**AI4 (Intron-encoded DNA endonuclease aI4) in Saccharomyces cerevisiae**

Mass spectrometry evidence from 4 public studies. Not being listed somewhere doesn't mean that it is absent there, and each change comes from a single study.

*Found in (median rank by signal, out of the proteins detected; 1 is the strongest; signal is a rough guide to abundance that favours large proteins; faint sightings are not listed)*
- cultured cells: rank 2200 of 3700 (2 studies, 2100 to 2300)

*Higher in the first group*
- Saccharomyces cerevisiae chemostat cultures at dilution rate 0.2 per hour | nitrogen limitation (C/N 50) vs carbon limitation | 1.3× (n=2)

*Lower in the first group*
- mitochondria isolated from Saccharomyces cerevisiae YPH499 cells | 37 °C vs 23 °C in wild type | 3.7× (n=4)

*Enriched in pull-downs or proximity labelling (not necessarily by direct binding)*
- anti-FLAG pull-downs from Saccharomyces cerevisiae cells | FLAG-tagged Jlp2 pull-down vs HA-tagged Jlp2 control | quantified only in Jlp2-FLAG (n=4)